# Srpk2, non-specific serine/threonine protein kinase, Rattus norvegicus

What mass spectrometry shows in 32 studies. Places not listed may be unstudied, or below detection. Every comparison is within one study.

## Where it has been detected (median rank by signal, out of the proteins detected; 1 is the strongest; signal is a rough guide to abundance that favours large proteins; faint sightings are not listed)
* neurointermediate lobe of pituitary [rank 2200 of 7400 (2 studies, 1700 to 2800)]
* frontal cortex [rank 2100 of 5800 (2 studies, 1100 to 3000)]
* INS-1E cells [rank 2800 of 10000 (1 study)]
* cortical neurons [rank 2000 of 4700 (1 study)]
* neocortex [rank 1800 of 3300 (1 study)]
* medial prefrontal cortex [rank 2100 of 4500 (1 study)]
* oligodendrocyte precursor cells [rank 1800 of 3400 (1 study)]
* NR8383 cells [rank 2500 of 6000 (1 study)]
* cerebellum molecular layer [rank 2300 of 5100 (1 study)]
* cultured neuronal cells [rank 2600 of 6300 (1 study)]
* heart primordium [rank 2900 of 7200 (1 study)]
* nucleus accumbens [rank 2700 of 5900 (2 studies, 2300 to 3100)]
* primitive heart tube [rank 3000 of 7100 (1 study)]
* spinal cord [rank 3000 of 6900 (2 studies, 2900 to 3000)]
* hippocampus [rank 2700 of 5200 (6 studies, 2300 to 3200)]
* PC12 cells [rank 2300 of 3700 (2 studies, 2100 to 2500)]
* RCS cells [rank 2300 of 3400 (1 study)]
* testis [rank 3000 of 5600 (1 study)]
* medial amygdala [rank 2700 of 4500 (1 study)]
* INS-1 cells [rank 2800 of 4600 (1 study)]
* cerebellar white matter [rank 2900 of 4900 (1 study)]
* submandibular gland [rank 3100 of 4700 (1 study)]
* heart [rank 3800 of 6500 (2 studies, 3400 to 4300)]
* cardiomyocytes [rank 3800 of 5500 (1 study)]

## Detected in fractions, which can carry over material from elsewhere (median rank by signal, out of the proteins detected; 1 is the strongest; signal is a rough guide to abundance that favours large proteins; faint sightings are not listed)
* INS-1E cells, membranes [rank 1800 of 9300 (1 study)]
* INS-1E cells, nucleus [rank 1900 of 9300 (1 study)]

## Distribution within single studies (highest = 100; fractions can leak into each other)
* fractions of INS-1E cells: nucleus 100, membranes 93, whole 50, cytoplasm 45

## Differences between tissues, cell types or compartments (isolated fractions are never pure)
* Rattus norvegicus INS-1E cells; nucleus vs total lysate: 1.9x higher (n=3)

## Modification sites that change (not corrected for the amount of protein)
* S487 phosphorylation (B1WBT4): differentiated rat L6 myotubes; hyperosmotic stress vs untreated: 2.2x higher (n=3)
* S490 phosphorylation (B1WBT4): differentiated rat L6 myotubes; hyperosmotic stress vs untreated: 2.2x higher (n=3)
* T331 phosphorylation (B1WBT4): differentiated rat L6 myotubes; thapsigargin vs untreated: 20x lower (n=4)
* T491 phosphorylation (B1WBT4): differentiated rat L6 myotubes; aripiprazole vs untreated: 3.4x lower (n=4)